**Isoform of Q91XW9, MCG133388, isoform CRA_t (Pcdhga1) in Mus musculus**

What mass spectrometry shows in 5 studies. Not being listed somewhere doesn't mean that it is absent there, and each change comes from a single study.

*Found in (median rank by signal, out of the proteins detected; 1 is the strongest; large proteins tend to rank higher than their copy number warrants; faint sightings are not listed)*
* primary neurons; no. 680 of 9200 (1 study)

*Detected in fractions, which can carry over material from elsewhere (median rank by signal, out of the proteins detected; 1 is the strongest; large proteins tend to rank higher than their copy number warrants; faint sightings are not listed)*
* B16-F10 cells, extracellular vesicles; no. 280 of 1300 (1 study)

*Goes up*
* CMTR1 conditional knockout (Emx1-Cre) vs wild type, in hippocampus of 10-week-old male mice: 1.9-fold (n=4)
* LPS (100 ng/ml, 24 h) vs untrained, in macrophages differentiated in culture from mouse Hoxb8 progenitors with M-CSF: 2.5-fold (n=4)

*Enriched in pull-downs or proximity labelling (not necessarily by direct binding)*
* anti-IgLON5 antibody-induced IgLON5 cluster proximity labeling vs control IgG labeling, in primary hippocampal neurons from wild-type neonatal mice cultured to DIV12, biotinylated by antibody-guided proximity labeling: quantified only in anti-IgLON5 (n=4)